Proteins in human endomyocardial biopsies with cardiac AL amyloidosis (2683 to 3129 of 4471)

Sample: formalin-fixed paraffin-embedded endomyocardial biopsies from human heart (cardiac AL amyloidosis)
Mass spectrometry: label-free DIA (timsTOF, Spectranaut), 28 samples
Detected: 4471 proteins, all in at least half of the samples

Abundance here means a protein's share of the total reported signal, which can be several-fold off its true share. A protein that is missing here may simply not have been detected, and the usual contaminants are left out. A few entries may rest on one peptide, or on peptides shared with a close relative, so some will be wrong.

NMT1 [P30419]: 31 ppm, detected in 27 of 28; NUCB2 [P80303]: 31 ppm, detected in 27 of 28; SUPT16H [Q9Y5B9]: 31 ppm, detected in 22 of 28; KPNA1 [P52294]: 31 ppm, detected in 24 of 28; DNAJB5 [O75953]: 31 ppm, detected in 24 of 28; WASHC2A [Q641Q2]: 31 ppm, detected in 26 of 28; FGF12 [P61328]: 31 ppm, detected in 19 of 28; TMSB10 [P63313]: 31 ppm, detected in 16 of 28; SRRM2 [Q9UQ35]: 31 ppm, detected in 27 of 28; KIDINS220 [Q9ULH0]: 31 ppm; MIX23 [Q4VC31]: 31 ppm; SAE1 [Q9UBE0]: 31 ppm, detected in 22 of 28; YES1 [P07947]: 31 ppm, detected in 26 of 28; UBQLN2 [Q9UHD9]: 31 ppm, detected in 27 of 28; GMPR [P36959]: 31 ppm, detected in 26 of 28.
RCN1 [Q15293]: 31 ppm, detected in 27 of 28; PFDN6 [O15212]: 31 ppm; TMEM214 [Q6NUQ4]: 31 ppm, detected in 23 of 28; GIMAP4 [Q9NUV9]: 31 ppm; CSRP2 [Q16527]: 31 ppm, detected in 25 of 28; COPS6 [Q7L5N1]: 31 ppm, detected in 26 of 28; CEFIP [Q711Q0]: 31 ppm, detected in 26 of 28; ATP6V1C1 [P21283]: 31 ppm, detected in 26 of 28; RCC1L [Q96I51]: 31 ppm, detected in 23 of 28; OSGEP [Q9NPF4]: 31 ppm, detected in 22 of 28; SRSF11 [Q05519]: 31 ppm, detected in 24 of 28; RPS17 [P08708]: 31 ppm, detected in 27 of 28; TECRL [Q5HYJ1]: 31 ppm, detected in 27 of 28; ECPAS [Q5VYK3]: 31 ppm; ARMT1 [Q9H993]: 31 ppm, detected in 26 of 28.
SKIC3 [Q6PGP7]: 31 ppm, detected in 26 of 28; MAP4K4 [O95819]: 31 ppm, detected in 25 of 28; VPS45 [Q9NRW7]: 31 ppm; MARK3 [P27448]: 31 ppm, detected in 24 of 28; MYOT [Q9UBF9]: 31 ppm, detected in 20 of 28; PMVK [Q15126]: 31 ppm, detected in 26 of 28; HTATSF1 [O43719]: 31 ppm, detected in 16 of 28; ADAMTSL1 [Q8N6G6]: 31 ppm, detected in 15 of 28; POLDIP3 [Q9BY77]: 31 ppm, detected in 20 of 28; SQSTM1 [Q13501]: 31 ppm, detected in 24 of 28; SNF8 [Q96H20]: 31 ppm, detected in 24 of 28; IL17D [Q8TAD2]: 31 ppm, detected in 20 of 28; SAP18 [O00422]: 31 ppm, detected in 16 of 28; DENND3 [A2RUS2]: 31 ppm, detected in 16 of 28; SCFD2 [Q8WU76]: 31 ppm, detected in 25 of 28.
AGO1 [Q9UL18]: 31 ppm; SEC61A1 [P61619]: 31 ppm, detected in 26 of 28; SYNGR1 [O43759]: 31 ppm, detected in 18 of 28; PPP2R5D [Q14738]: 31 ppm, detected in 26 of 28; SLC25A10 [Q9UBX3]: 31 ppm, detected in 27 of 28; SNX18 [Q96RF0]: 31 ppm, detected in 25 of 28; PLAA [Q9Y263]: 31 ppm; DHCR7 [Q9UBM7]: 31 ppm, detected in 19 of 28; TPPP [O94811]: 30 ppm, detected in 24 of 28; CIAPIN1 [Q6FI81]: 30 ppm, detected in 25 of 28; NUCKS1 [Q9H1E3]: 30 ppm, detected in 22 of 28; LRBA [P50851]: 30 ppm, detected in 26 of 28; CCDC9B [Q6ZUT6]: 30 ppm, detected in 23 of 28; COL10A1 [Q03692]: 30 ppm, detected in 14 of 28; DPH7 [Q9BTV6]: 30 ppm, detected in 15 of 28.
MIEN1 [Q9BRT3]: 30 ppm, detected in 24 of 28; INPPL1 [O15357]: 30 ppm, detected in 27 of 28; LECT2 [O14960]: 30 ppm, detected in 21 of 28; MRPS24 [Q96EL2]: 30 ppm, detected in 27 of 28; TMED7 [Q9Y3B3]: 30 ppm; FUBP3 [Q96I24]: 30 ppm, detected in 24 of 28; SLC44A1 [Q8WWI5]: 30 ppm, detected in 24 of 28; PLSCR3 [Q9NRY6]: 30 ppm, detected in 19 of 28; PRPS1 [P60891]: 30 ppm; NUP98 [P52948]: 30 ppm, detected in 21 of 28; STRIP2 [Q9ULQ0]: 30 ppm, detected in 23 of 28; CD82 [P27701]: 30 ppm, detected in 23 of 28; UBXN4 [Q92575]: 30 ppm, detected in 26 of 28; ATG3 [Q9NT62]: 30 ppm, detected in 22 of 28; MRPS18B [Q9Y676]: 30 ppm, detected in 26 of 28.
GIT1 [Q9Y2X7]: 30 ppm, detected in 26 of 28; FARP1 [Q9Y4F1]: 30 ppm, detected in 23 of 28; MRPL38 [Q96DV4]: 30 ppm, detected in 26 of 28; PLEKHA1 [Q9HB21]: 30 ppm, detected in 25 of 28; RNF14 [Q9UBS8]: 30 ppm, detected in 22 of 28; SCRN3 [Q0VDG4]: 30 ppm, detected in 23 of 28; CLHC1 [Q8NHS4]: 30 ppm, detected in 19 of 28; GCAT [O75600]: 30 ppm, detected in 22 of 28; ABCB10 [Q9NRK6]: 30 ppm, detected in 26 of 28; TRAPPC4 [Q9Y296]: 30 ppm, detected in 26 of 28; GCN1 [Q92616]: 30 ppm; MTFMT [Q96DP5]: 30 ppm, detected in 23 of 28; DLG1 [Q12959]: 30 ppm, detected in 25 of 28; LOXL2 [Q9Y4K0]: 30 ppm, detected in 18 of 28; DDX46 [Q7L014]: 30 ppm, detected in 25 of 28.
ARFGAP2 [Q8N6H7]: 30 ppm, detected in 14 of 28; NUBP2 [Q9Y5Y2]: 30 ppm, detected in 24 of 28; SIL1 [Q9H173]: 30 ppm, detected in 26 of 28; SCAMP1 [O15126]: 30 ppm, detected in 22 of 28; CHMP4A [Q9BY43]: 30 ppm, detected in 18 of 28; RILP [Q96NA2]: 30 ppm; ACBD5 [Q5T8D3]: 30 ppm, detected in 26 of 28; CD74 [P04233]: 30 ppm, detected in 23 of 28; ABHD12 [Q8N2K0]: 30 ppm, detected in 23 of 28; ISYNA1 [Q9NPH2]: 30 ppm, detected in 24 of 28; TATDN1 [Q6P1N9]: 30 ppm, detected in 24 of 28; CYBB [P04839]: 30 ppm, detected in 23 of 28; COG5 [Q9UP83]: 30 ppm, detected in 22 of 28; CLPB [Q9H078]: 30 ppm, detected in 27 of 28; CAMK2A [Q9UQM7]: 30 ppm, detected in 17 of 28.
SEC16A [O15027]: 30 ppm, detected in 25 of 28; LETMD1 [Q6P1Q0]: 30 ppm, detected in 26 of 28; TARS2 [Q9BW92]: 30 ppm, detected in 25 of 28; CHCHD4 [Q8N4Q1]: 29 ppm, detected in 27 of 28; EXOC6B [Q9Y2D4]: 29 ppm, detected in 27 of 28; APP [P05067]: 29 ppm, detected in 26 of 28; FOXRED1 [Q96CU9]: 29 ppm, detected in 21 of 28; HACD3 [Q9P035]: 29 ppm, detected in 25 of 28; ARL1 [P40616]: 29 ppm, detected in 26 of 28; SART3 [Q15020]: 29 ppm, detected in 25 of 28; HMGA1 [P17096]: 29 ppm, detected in 25 of 28; LMF2 [Q9BU23]: 29 ppm, detected in 22 of 28; PCSK5 [Q92824]: 29 ppm, detected in 23 of 28; NTMT1 [Q9BV86]: 29 ppm, detected in 24 of 28; LANCL2 [Q9NS86]: 29 ppm, detected in 26 of 28.
ACSL4 [O60488]: 29 ppm, detected in 26 of 28; PLXDC2 [Q6UX71]: 29 ppm; SEL1L [Q9UBV2]: 29 ppm, detected in 23 of 28; PPCS [Q9HAB8]: 29 ppm, detected in 24 of 28; MRPL10 [Q7Z7H8]: 29 ppm, detected in 21 of 28; CD14 [P08571]: 29 ppm, detected in 25 of 28; MLF2 [Q15773]: 29 ppm, detected in 24 of 28; UBE4A [Q14139]: 29 ppm, detected in 23 of 28; SPTA1 [P02549]: 29 ppm, detected in 27 of 28; GSPT1 [P15170]: 29 ppm, detected in 26 of 28; GRK2 [P25098]: 29 ppm, detected in 26 of 28; ACY1 [Q03154]: 29 ppm, detected in 26 of 28; GNPAT [O15228]: 29 ppm, detected in 22 of 28; RALY [Q9UKM9]: 29 ppm, detected in 24 of 28; SAFB [Q15424]: 29 ppm, detected in 24 of 28.
HINT3 [Q9NQE9]: 29 ppm, detected in 25 of 28; FARS2 [O95363]: 29 ppm, detected in 27 of 28; EIF2B4 [Q9UI10]: 29 ppm, detected in 26 of 28; CUL5 [Q93034]: 29 ppm; ASL [P04424]: 29 ppm, detected in 19 of 28; IGF2BP2 [Q9Y6M1]: 29 ppm, detected in 22 of 28; GABARAPL2 [P60520]: 29 ppm, detected in 25 of 28; XPO7 [Q9UIA9]: 29 ppm, detected in 26 of 28; MRPL55 [Q7Z7F7]: 29 ppm, detected in 24 of 28; RETN [Q9HD89]: 29 ppm, detected in 21 of 28; SF3A3 [Q12874]: 29 ppm; ARMCX2 [Q7L311]: 29 ppm, detected in 27 of 28; RIC8A [Q9NPQ8]: 29 ppm, detected in 26 of 28; PARS2 [Q7L3T8]: 29 ppm, detected in 25 of 28; TXNDC17 [Q9BRA2]: 29 ppm, detected in 27 of 28.
FASTKD2 [Q9NYY8]: 29 ppm, detected in 26 of 28; PYM1 [Q9BRP8]: 29 ppm, detected in 21 of 28; RBX1 [P62877]: 29 ppm, detected in 23 of 28; PURB [Q96QR8]: 29 ppm; EIF4E [P06730]: 29 ppm, detected in 27 of 28; RECQL [P46063]: 29 ppm, detected in 26 of 28; RABL6 [Q3YEC7]: 29 ppm, detected in 25 of 28; NPEPL1 [Q8NDH3]: 29 ppm, detected in 26 of 28; MESD [Q14696]: 29 ppm, detected in 23 of 28; PIGK [Q92643]: 29 ppm, detected in 25 of 28; HBS1L [Q9Y450]: 29 ppm, detected in 26 of 28; DPM3 [Q9P2X0]: 29 ppm, detected in 22 of 28; RPIA [P49247]: 29 ppm, detected in 25 of 28; GPC6 [Q9Y625]: 29 ppm, detected in 17 of 28; ACLY [P53396]: 29 ppm.
GPD1 [P21695]: 29 ppm, detected in 24 of 28; ELMOD2 [Q8IZ81]: 29 ppm, detected in 27 of 28; HMOX2 [P30519]: 29 ppm; IGLV3-21 [P80748]: 29 ppm, detected in 27 of 28; TECR [Q9NZ01]: 29 ppm; CLASP2 [O75122]: 29 ppm; ISLR2 [Q6UXK2]: 28 ppm, detected in 17 of 28; CAPN7 [Q9Y6W3]: 28 ppm, detected in 23 of 28; RAB13 [P51153]: 28 ppm, detected in 21 of 28; QTRT1 [Q9BXR0]: 28 ppm, detected in 24 of 28; NDUFAF6 [Q330K2]: 28 ppm, detected in 24 of 28; DRG1 [Q9Y295]: 28 ppm, detected in 27 of 28; MARCHF5 [Q9NX47]: 28 ppm, detected in 25 of 28; RNPS1 [Q15287]: 28 ppm, detected in 24 of 28; PHKA2 [P46019]: 28 ppm, detected in 24 of 28.
NCLN [Q969V3]: 28 ppm, detected in 23 of 28; TMEM160 [Q9NX00]: 28 ppm, detected in 21 of 28; OSBPL9 [Q96SU4]: 28 ppm, detected in 24 of 28; CHMP6 [Q96FZ7]: 28 ppm, detected in 26 of 28; RTN2 [O75298]: 28 ppm, detected in 22 of 28; SUMO1 [P63165]: 28 ppm, detected in 22 of 28; EXT1 [Q16394]: 28 ppm, detected in 18 of 28; MRPL4 [Q9BYD3]: 28 ppm, detected in 26 of 28; VPS26B [Q4G0F5]: 28 ppm, detected in 26 of 28; CEPT1 [Q9Y6K0]: 28 ppm, detected in 14 of 28; PAFAH1B3 [Q15102]: 28 ppm, detected in 23 of 28; OXSM [Q9NWU1]: 28 ppm, detected in 27 of 28; TBC1D4 [O60343]: 28 ppm, detected in 26 of 28; STK38L [Q9Y2H1]: 28 ppm, detected in 27 of 28; LRRC59 [Q96AG4]: 28 ppm, detected in 26 of 28.
ACSS2 [Q9NR19]: 28 ppm, detected in 26 of 28; IST1 [P53990]: 28 ppm, detected in 26 of 28; ABHD14B [Q96IU4]: 28 ppm, detected in 25 of 28; GC [P02774]: 28 ppm; AASDHPPT [Q9NRN7]: 28 ppm; CCDC22 [O60826]: 28 ppm, detected in 27 of 28; HS1BP3 [Q53T59]: 28 ppm, detected in 23 of 28; CHMP2B [Q9UQN3]: 28 ppm, detected in 17 of 28; EXOC5 [O00471]: 28 ppm, detected in 27 of 28; MYDGF [Q969H8]: 28 ppm, detected in 22 of 28; RUSF1 [Q96GQ5]: 28 ppm, detected in 20 of 28; DTD1 [Q8TEA8]: 28 ppm; IFI16 [Q16666]: 28 ppm, detected in 25 of 28; SMU1 [Q2TAY7]: 28 ppm, detected in 27 of 28; SNAP23 [O00161]: 28 ppm, detected in 27 of 28.
RAP2A [P10114]: 28 ppm, detected in 24 of 28; SLC27A4 [Q6P1M0]: 28 ppm; MRPL9 [Q9BYD2]: 28 ppm, detected in 27 of 28; AFG2A [Q8NB90]: 28 ppm, detected in 21 of 28; IPO7 [O95373]: 28 ppm; PET100 [P0DJ07]: 28 ppm, detected in 26 of 28; MIPEP [Q99797]: 28 ppm, detected in 26 of 28; YARS1 [P54577]: 28 ppm, detected in 27 of 28; C1S [P09871]: 28 ppm, detected in 26 of 28; RAB6D [Q53S08]: 28 ppm, detected in 24 of 28; ARAP1 [Q96P48]: 28 ppm, detected in 23 of 28; DCAF6 [Q58WW2]: 28 ppm, detected in 18 of 28; EIF2B5 [Q13144]: 28 ppm, detected in 22 of 28; PRPF40A [O75400]: 28 ppm, detected in 21 of 28; SH3GLB2 [Q9NR46]: 28 ppm.
FAF2 [Q96CS3]: 28 ppm, detected in 27 of 28; MRPS33 [Q9Y291]: 28 ppm; TIPRL [O75663]: 27 ppm, detected in 25 of 28; PKLR [P30613]: 27 ppm, detected in 22 of 28; THOP1 [P52888]: 27 ppm, detected in 22 of 28; ZNF207 [O43670]: 27 ppm, detected in 21 of 28; UBAC1 [Q9BSL1]: 27 ppm, detected in 25 of 28; VPS13D [Q5THJ4]: 27 ppm, detected in 23 of 28; PDXP [Q96GD0]: 27 ppm; CHID1 [Q9BWS9]: 27 ppm, detected in 27 of 28; CZIB [Q9NWV4]: 27 ppm, detected in 27 of 28; MAPKAPK2 [P49137]: 27 ppm, detected in 23 of 28; DMPK [Q09013]: 27 ppm, detected in 22 of 28; PPM1B [O75688]: 27 ppm, detected in 24 of 28; TNS2 [Q63HR2]: 27 ppm, detected in 26 of 28.
NMNAT3 [Q96T66]: 27 ppm, detected in 26 of 28; MRPL44 [Q9H9J2]: 27 ppm, detected in 26 of 28; ALDH18A1 [P54886]: 27 ppm, detected in 26 of 28; ABCD1 [P33897]: 27 ppm, detected in 24 of 28; WDFY1 [Q8IWB7]: 27 ppm, detected in 23 of 28; RBP7 [Q96R05]: 27 ppm, detected in 24 of 28; TNS3 [Q68CZ2]: 27 ppm, detected in 20 of 28; TM9SF3 [Q9HD45]: 27 ppm, detected in 24 of 28; NDRG1 [Q92597]: 27 ppm; NLN [Q9BYT8]: 27 ppm, detected in 27 of 28; KTN1 [Q86UP2]: 27 ppm; DIP2A [Q14689]: 27 ppm, detected in 24 of 28; SGTA [O43765]: 27 ppm, detected in 26 of 28; PICK1 [Q9NRD5]: 27 ppm, detected in 25 of 28; LSM4 [Q9Y4Z0]: 27 ppm, detected in 21 of 28.
USP7 [Q93009]: 27 ppm, detected in 27 of 28; SLC4A2 [P04920]: 27 ppm, detected in 26 of 28; SRSF6 [Q13247]: 27 ppm, detected in 19 of 28; RELA [Q04206]: 27 ppm, detected in 23 of 28; LYRM4 [Q9HD34]: 27 ppm, detected in 25 of 28; NHERF2 [Q15599]: 27 ppm, detected in 27 of 28; MRM3 [Q9HC36]: 27 ppm, detected in 26 of 28; MYOC [Q99972]: 27 ppm, detected in 19 of 28; NECAP2 [Q9NVZ3]: 27 ppm, detected in 18 of 28; RRAGB [Q5VZM2]: 27 ppm, detected in 23 of 28; CLPX [O76031]: 27 ppm, detected in 27 of 28; PTPRE [P23469]: 27 ppm, detected in 25 of 28; PPIH [O43447]: 27 ppm, detected in 25 of 28; PDLIM4 [P50479]: 27 ppm, detected in 21 of 28; ELP3 [Q9H9T3]: 27 ppm, detected in 24 of 28.
RRBP1 [Q9P2E9]: 27 ppm; TSNAX [Q99598]: 27 ppm, detected in 25 of 28; PPP2R5C [Q13362]: 27 ppm, detected in 25 of 28; LAMTOR2 [Q9Y2Q5]: 27 ppm, detected in 22 of 28; TRAPPC8 [Q9Y2L5]: 27 ppm, detected in 24 of 28; NOP58 [Q9Y2X3]: 27 ppm, detected in 22 of 28; OPTN [Q96CV9]: 27 ppm; F11R [Q9Y624]: 27 ppm, detected in 23 of 28; NNMT [P40261]: 27 ppm, detected in 20 of 28; ANOS1 [P23352]: 27 ppm, detected in 21 of 28; MRPL45 [Q9BRJ2]: 27 ppm, detected in 22 of 28; MAP1S [Q66K74]: 27 ppm, detected in 25 of 28; PEX11B [O96011]: 27 ppm, detected in 26 of 28; ABCA8 [O94911]: 26 ppm, detected in 27 of 28; CYP2J2 [P51589]: 26 ppm, detected in 27 of 28.
LUC7L3 [O95232]: 26 ppm, detected in 27 of 28; NUP133 [Q8WUM0]: 26 ppm, detected in 24 of 28; PHGDH [O43175]: 26 ppm, detected in 26 of 28; COPE [O14579]: 26 ppm, detected in 27 of 28; PKN1 [Q16512]: 26 ppm; MIA3 [Q5JRA6]: 26 ppm, detected in 24 of 28; MICAL3 [Q7RTP6]: 26 ppm, detected in 24 of 28; MAP2K3 [P46734]: 26 ppm, detected in 26 of 28; DOP1B [Q9Y3R5]: 26 ppm, detected in 17 of 28; INF2 [Q27J81]: 26 ppm, detected in 27 of 28; IGKV3D-15 [A0A087WSY6]: 26 ppm, detected in 17 of 28; TRDN [Q13061]: 26 ppm, detected in 24 of 28; ERI3 [O43414]: 26 ppm, detected in 21 of 28; RAF1 [P04049]: 26 ppm, detected in 23 of 28; RAB8A [P61006]: 26 ppm, detected in 25 of 28.
COPG2 [Q9UBF2]: 26 ppm; PLEKHA5 [Q9HAU0]: 26 ppm, detected in 27 of 28; PLCL1 [Q15111]: 26 ppm, detected in 27 of 28; GOLGA3 [Q08378]: 26 ppm, detected in 24 of 28; GPHN [Q9NQX3]: 26 ppm, detected in 25 of 28; ALDH1A2 [O94788]: 26 ppm, detected in 27 of 28; ADCY6 [O43306]: 26 ppm, detected in 22 of 28; ATP6V0A1 [Q93050]: 26 ppm, detected in 24 of 28; GOSR2 [O14653]: 26 ppm, detected in 24 of 28; SUN1 [O94901]: 26 ppm; XRN2 [Q9H0D6]: 26 ppm, detected in 25 of 28; TMEM14C [Q9P0S9]: 26 ppm, detected in 26 of 28; IGKV2D-24/IGKV2-24 [A0A075B6R9]: 26 ppm, detected in 18 of 28; DHX15 [O43143]: 26 ppm; CPEB2 [Q7Z5Q1]: 26 ppm, detected in 16 of 28.
MPI [P34949]: 26 ppm, detected in 26 of 28; OXA1L [Q15070]: 26 ppm, detected in 24 of 28; CLCC1 [Q96S66]: 26 ppm, detected in 26 of 28; TTLL1 [O95922]: 26 ppm, detected in 15 of 28; ATG9A [Q7Z3C6]: 26 ppm, detected in 26 of 28; SMC3 [Q9UQE7]: 26 ppm, detected in 24 of 28; EIF2B1 [Q14232]: 26 ppm, detected in 24 of 28; NCDN [Q9UBB6]: 26 ppm, detected in 25 of 28; CUL1 [Q13616]: 26 ppm, detected in 26 of 28; CHCHD6 [Q9BRQ6]: 26 ppm, detected in 27 of 28; CNPY2 [Q9Y2B0]: 26 ppm, detected in 24 of 28; FRY [Q5TBA9]: 26 ppm; AKT1S1 [Q96B36]: 26 ppm, detected in 24 of 28; ACACB [O00763]: 26 ppm, detected in 27 of 28; USP15 [Q9Y4E8]: 26 ppm.
LRRC40 [Q9H9A6]: 26 ppm; GLUL [P15104]: 26 ppm, detected in 27 of 28; SMC1A [Q14683]: 26 ppm, detected in 24 of 28; ROCK1 [Q13464]: 26 ppm, detected in 24 of 28; RCN3 [Q96D15]: 26 ppm, detected in 22 of 28; PLEKHA6 [Q9Y2H5]: 26 ppm, detected in 24 of 28; MPP1 [Q00013]: 26 ppm, detected in 19 of 28; EXOC4 [Q96A65]: 26 ppm, detected in 27 of 28; SEC61G [P60059]: 26 ppm, detected in 23 of 28; IGSF8 [Q969P0]: 26 ppm, detected in 22 of 28; M6PR [P20645]: 26 ppm, detected in 21 of 28; DDX42 [Q86XP3]: 26 ppm, detected in 24 of 28; PPP4C [P60510]: 26 ppm, detected in 17 of 28; ELMO1 [Q92556]: 25 ppm, detected in 24 of 28; PUDP [Q08623]: 25 ppm, detected in 21 of 28.
USP47 [Q96K76]: 25 ppm; PLA2G2A [P14555]: 25 ppm; LOX [P28300]: 25 ppm, detected in 19 of 28; USP28 [Q96RU2]: 25 ppm, detected in 24 of 28; ABCC9 [O60706]: 25 ppm, detected in 26 of 28; LSM14A [Q8ND56]: 25 ppm, detected in 27 of 28; SRPRA [P08240]: 25 ppm; EMC7 [Q9NPA0]: 25 ppm, detected in 23 of 28; PAK2 [Q13177]: 25 ppm, detected in 26 of 28; ADSL [P30566]: 25 ppm; AGPAT3 [Q9NRZ7]: 25 ppm, detected in 24 of 28; RDH11 [Q8TC12]: 25 ppm, detected in 27 of 28; STEAP4 [Q687X5]: 25 ppm; CARM1 [Q86X55]: 25 ppm, detected in 27 of 28; STAU1 [O95793]: 25 ppm, detected in 26 of 28.
FRMD5 [Q7Z6J6]: 25 ppm, detected in 18 of 28; OSBP [P22059]: 25 ppm, detected in 27 of 28; GAMT [Q14353]: 25 ppm, detected in 20 of 28; KLC1 [Q07866]: 25 ppm; P4HA1 [P13674]: 25 ppm, detected in 26 of 28; GFM2 [Q969S9]: 25 ppm, detected in 26 of 28; GBF1 [Q92538]: 25 ppm; ACIN1 [Q9UKV3]: 25 ppm, detected in 24 of 28; F8A1 [P23610]: 25 ppm, detected in 27 of 28; CSNK1D [P48730]: 25 ppm, detected in 25 of 28; INPP5A [Q14642]: 25 ppm, detected in 21 of 28; PITPNA [Q00169]: 25 ppm, detected in 25 of 28; LUC7L2 [Q9Y383]: 25 ppm, detected in 26 of 28; SYNE1 [Q8NF91]: 25 ppm; USP10 [Q14694]: 25 ppm, detected in 26 of 28.
VSNL1 [P62760]: 25 ppm, detected in 22 of 28; ARPC1B [O15143]: 25 ppm; ATP13A1 [Q9HD20]: 25 ppm, detected in 24 of 28; STX8 [Q9UNK0]: 25 ppm, detected in 26 of 28; MAN2C1 [Q9NTJ4]: 25 ppm, detected in 27 of 28; SCYL2 [Q6P3W7]: 25 ppm; MMP28 [Q9H239]: 25 ppm, detected in 17 of 28; LGALSL [Q3ZCW2]: 25 ppm, detected in 24 of 28; PPIE [Q9UNP9]: 25 ppm, detected in 19 of 28; C1R [P00736]: 25 ppm, detected in 26 of 28; FREM1 [Q5H8C1]: 25 ppm, detected in 20 of 28; BAK1 [Q16611]: 25 ppm, detected in 15 of 28; CCN5 [O76076]: 25 ppm; TMEM120A [Q9BXJ8]: 25 ppm, detected in 26 of 28; VPS52 [Q8N1B4]: 25 ppm, detected in 24 of 28.
PHLDB2 [Q86SQ0]: 25 ppm, detected in 24 of 28; WNT9B [O14905]: 25 ppm, detected in 20 of 28; FHOD3 [Q2V2M9]: 25 ppm, detected in 26 of 28; UBA6 [A0AVT1]: 25 ppm, detected in 25 of 28; TSPAN18 [Q96SJ8]: 25 ppm, detected in 14 of 28; DPY19L1 [Q2PZI1]: 25 ppm, detected in 23 of 28; ARRB1 [P49407]: 25 ppm, detected in 22 of 28; MTUS2 [Q5JR59]: 25 ppm, detected in 26 of 28; AFDN [P55196]: 25 ppm, detected in 26 of 28; RILPL1 [Q5EBL4]: 25 ppm, detected in 24 of 28; EML1 [O00423]: 25 ppm; HOOK3 [Q86VS8]: 25 ppm, detected in 27 of 28; UGDH [O60701]: 25 ppm, detected in 23 of 28; UROD [P06132]: 25 ppm, detected in 24 of 28; MTA3 [Q9BTC8]: 25 ppm, detected in 24 of 28.
METAP1 [P53582]: 25 ppm, detected in 23 of 28; UACA [Q9BZF9]: 25 ppm, detected in 26 of 28; MAN1A1 [P33908]: 25 ppm, detected in 20 of 28; GLG1 [Q92896]: 25 ppm; PTRH2 [Q9Y3E5]: 24 ppm, detected in 24 of 28; LYPLA2 [O95372]: 24 ppm, detected in 24 of 28; NAA10 [P41227]: 24 ppm, detected in 20 of 28; WNK1 [Q9H4A3]: 24 ppm, detected in 27 of 28; PEPD [P12955]: 24 ppm, detected in 27 of 28; NCCRP1 [Q6ZVX7]: 24 ppm, detected in 21 of 28; RAB23 [Q9ULC3]: 24 ppm, detected in 22 of 28; FLAD1 [Q8NFF5]: 24 ppm, detected in 25 of 28; AARS1 [P49588]: 24 ppm; THNSL1 [Q8IYQ7]: 24 ppm, detected in 22 of 28; MSRA [Q9UJ68]: 24 ppm, detected in 26 of 28.
VPS18 [Q9P253]: 24 ppm, detected in 23 of 28; PLCD1 [P51178]: 24 ppm, detected in 22 of 28; GIT2 [Q14161]: 24 ppm, detected in 25 of 28; SPCS3 [P61009]: 24 ppm, detected in 18 of 28; TMBIM1 [Q969X1]: 24 ppm, detected in 24 of 28; SLC27A3 [Q5K4L6]: 24 ppm, detected in 25 of 28; MTIF2 [P46199]: 24 ppm, detected in 25 of 28; SPHKAP [Q2M3C7]: 24 ppm, detected in 27 of 28; GRN [P28799]: 24 ppm, detected in 23 of 28; KPNA4 [O00629]: 24 ppm; GUCY1B1 [Q02153]: 24 ppm, detected in 25 of 28; DNAJC13 [O75165]: 24 ppm, detected in 26 of 28; GOLGB1 [Q14789]: 24 ppm, detected in 23 of 28; UPF1 [Q92900]: 24 ppm; CD34 [P28906]: 24 ppm, detected in 22 of 28.
PRPSAP1 [Q14558]: 24 ppm, detected in 20 of 28; UBR1 [Q8IWV7]: 24 ppm, detected in 25 of 28; HMCN1 [Q96RW7]: 24 ppm, detected in 19 of 28; GATB [O75879]: 24 ppm, detected in 22 of 28; RPRD1B [Q9NQG5]: 24 ppm, detected in 25 of 28; ACYP1 [P07311]: 24 ppm, detected in 25 of 28; GPR89A/GPR89B [B7ZAQ6]: 24 ppm, detected in 20 of 28; GP1BB [P13224]: 24 ppm, detected in 14 of 28; TMEM223 [A0PJW6]: 24 ppm, detected in 25 of 28; SNU13 [P55769]: 24 ppm, detected in 25 of 28; TOR1A [O14656]: 24 ppm, detected in 22 of 28; SLC12A4 [Q9UP95]: 24 ppm, detected in 26 of 28.